== mtnA (Methylthioribose-1-phosphate isomerase) in Bacillus subtilis ==

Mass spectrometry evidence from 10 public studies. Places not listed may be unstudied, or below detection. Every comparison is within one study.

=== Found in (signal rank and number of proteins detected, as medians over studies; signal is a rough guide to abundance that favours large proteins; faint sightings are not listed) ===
* pellicle biofilm; rank 190 of 2500 (1 study)
* cultured cells; rank 380 of 1600 (4 studies, 56 to 460)
* spores; rank 820 of 1800 (1 study)
* spores and germinating cells; rank 930 of 1500 (1 study)

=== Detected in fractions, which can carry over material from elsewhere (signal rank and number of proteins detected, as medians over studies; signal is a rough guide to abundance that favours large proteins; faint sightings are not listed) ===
* cultured cells, cytosol; rank 75 of 930 (2 studies, 61 to 89)
* cultured cells, soluble fraction; rank 280 of 1700 (1 study)

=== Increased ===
* transition phase vs late exponential phase, wild type — Bacillus subtilis 168 cells grown in LB — 1.6× (n=4)
* transition phase vs late exponential phase, ymcA deletion — Bacillus subtilis 168 cells grown in LB — 2.8× (n=4)
* 20 h vs 8 h of biofilm growth — pellicle biofilm of Bacillus subtilis NCIB 3610 — 1.6× (n=3)

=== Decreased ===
* 60 min at 54 °C vs before heat shock, ymcA deletion — Bacillus subtilis cultures grown in LB medium at 37 °C — 2.6× (n=3)
* ymcA deletion vs wild type, 60 min after shift to 54 °C — Bacillus subtilis cultures grown in LB medium at 37 °C — 2.2× (n=3)
* ymcA deletion vs wild type, late exponential phase — Bacillus subtilis 168 cells grown in LB — 6.5× (n=4)
* ymcA deletion vs (p)ppGpp0 parent, late exponential phase — Bacillus subtilis 168 cells grown in LB — 1.5× (n=4)